**Leucine-rich repeat-containing protein 4C (Lrrc4c), Mus musculus**

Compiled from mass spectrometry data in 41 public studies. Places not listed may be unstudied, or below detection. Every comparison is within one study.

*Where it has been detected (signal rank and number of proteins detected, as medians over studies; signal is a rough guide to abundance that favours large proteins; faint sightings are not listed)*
  cerebrospinal fluid — rank 1100 of 1900 (1 study)
  prefrontal cortex — rank 3200 of 6400 (1 study)
  nucleus accumbens — rank 2900 of 5400 (1 study)
  striatum — rank 3500 of 7800 (3 studies, 3500 to 4300)
  cerebral cortex — rank 3400 of 6800 (6 studies, 2800 to 5500)
  hippocampus — rank 3700 of 6600 (8 studies, middle half 3400 to 4400)
  brain — rank 4000 of 6900 (14 studies, middle half 3400 to 4800)
  retina — rank 4500 of 7300 (1 study)
  primary neurons — rank 6000 of 9200 (1 study)
  thalamus — rank 5900 of 8800 (1 study)

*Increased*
  4 weeks vs 1 week of age [brain of C57BL/6J mice]: 2.2-fold (n=9)
  pexidartinib (PLX3397) microglia depletion vs untreated control [cerebrospinal fluid of 3-month-old C57BL/6J mice]: 2.5-fold (n=9)

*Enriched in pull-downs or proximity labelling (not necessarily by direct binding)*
  light irradiation (100 mA) vs no light [biotin-labeled proteins enriched from mouse cerebellum after in vivo photo-proximity labeling with GRID2 nanobody Nb381-DBF and labeling reagent 3 (Hyd-PEG4-dBt)]: quantified only in light 100 mA (n=2)
  PSD95 turboID vs cytosolic turboID [streptavidin pull-downs of biotinylated proteins from mouse cortical neurons]: 9.9-fold (n=2)
  PSD95 turboID vs no turboID [streptavidin pull-downs of biotinylated proteins from mouse cortical neurons]: quantified only in PSD95 turboID (n=2)
  PSD95 intrabody-TurboID vs control TurboID, wild-type mice, 1 month [biotinylated proteins captured from hippocampal CA1 pyramidal neurons of mice]: 9.2-fold (n=4)
  PSD95 intrabody-TurboID vs control TurboID, AppNL-G-F mice, 1 month [biotinylated proteins captured from hippocampal CA1 pyramidal neurons of mice]: 9-fold (n=4)
  PSD95 intrabody-TurboID vs control TurboID, wild-type mice, 6 months [biotinylated proteins captured from hippocampal CA1 pyramidal neurons of mice]: 9.1-fold (n=4)
  PSD95 intrabody-TurboID vs control TurboID, AppNL-G-F mice, 6 months [biotinylated proteins captured from hippocampal CA1 pyramidal neurons of mice]: 9.5-fold (n=4); this study has 3 more such comparisons
  anti-IgLON5 antibody-induced IgLON5 cluster proximity labeling vs control IgG labeling [primary hippocampal neurons from wild-type neonatal mice cultured to DIV12, biotinylated by antibody-guided proximity labeling]: 2.8-fold (n=4)
  PSD-targeted TurboID vs cytoplasmic TurboID [streptavidin pull-downs from somatosensory cortex of Tlx3-Cre mice (layer 5 IT neurons)]: 14-fold (n=3)
  PSD-targeted TurboID vs cytoplasmic TurboID [streptavidin pull-downs from somatosensory cortex of Sim1-Cre mice (layer 5 PT neurons)]: 7.4-fold (n=3)